Atovaquone versus vehicle in P. falciparum 3D7-infected red blood cells: metabolite changes

Magnet-purified trophozoite-stage Plasmodium falciparum 3D7 in human red blood cells were exposed to 10 nM atovaquone or DMSO for 2.5 hours before metabolite extraction. Atovaquone inhibits the parasite's mitochondrial cytochrome bc1 complex; in blood-stage parasites the main essential role of this electron transport is to reoxidize ubiquinone for dihydroorotate dehydrogenase, a step in de novo pyrimidine synthesis.

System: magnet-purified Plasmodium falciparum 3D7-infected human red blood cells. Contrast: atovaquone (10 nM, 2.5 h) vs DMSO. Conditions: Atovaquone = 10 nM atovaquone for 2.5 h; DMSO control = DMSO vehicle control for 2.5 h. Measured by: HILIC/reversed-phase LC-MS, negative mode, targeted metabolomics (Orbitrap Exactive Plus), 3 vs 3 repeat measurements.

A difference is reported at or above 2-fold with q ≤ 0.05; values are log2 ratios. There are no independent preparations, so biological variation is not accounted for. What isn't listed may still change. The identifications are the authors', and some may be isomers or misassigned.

Of 137 compounds tested, 2 were higher and 4 lower in “Atovaquone” than in “DMSO control”.

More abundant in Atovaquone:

| Molecule | Log2 fold change | Same direction in |
| --- | --- | --- |
| Dihydroorotic acid | +5.0 | 3/3 |
| N-Carbamoylaspartic acid | +3.5 | 3/3 |

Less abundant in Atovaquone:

| Compound | Log2 fold change | Same direction in |
| --- | --- | --- |
| UMP | -1.5 | 3/3 |
| UDP | -1.4 | 3/3 |
| dTDP | -1.3 | 3/3 |
| dTMP | -1.3 | 3/3 |

Dihydroorotate and its precursor N-carbamoylaspartate accumulate strongly while downstream pyrimidine nucleotides (UMP, UDP, dTMP, dTDP) decline. This is the expected pattern of a block at dihydroorotate dehydrogenase, since the parasite cannot salvage pyrimidines. Replicates are technical repeats plated from one purified culture per condition.